**CELE_F55G11.2 (CUB-like domain-containing protein) in Caenorhabditis elegans**

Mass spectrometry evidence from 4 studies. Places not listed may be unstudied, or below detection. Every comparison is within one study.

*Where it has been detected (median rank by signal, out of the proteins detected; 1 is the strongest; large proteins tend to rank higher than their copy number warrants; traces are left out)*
• young adult | no. 3600 of 5400 (1 study)
• whole animal | no. 3900 of 6000 (1 study)

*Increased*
• UV-B (60 mJ/cm2, 6 h) vs mock treatment — whole L1 larvae of Caenorhabditis elegans (wild type N2) — 2.1x (n=5)
• UV-B (60 mJ/cm2, 6 h) vs mock treatment — whole L1 larvae of Caenorhabditis elegans lin-52(n771) mutants — 1.9x (n=5)
• metformin (100 mM) vs untreated, in wild-type worms — whole wild-type Caenorhabditis elegans worms grown on E. coli — 1.6x (n=3)
• cisplatin (300 ug/ml, 6 h) vs untreated — 1-day-old adult Caenorhabditis elegans wild-type worms — 2.5x (n=4)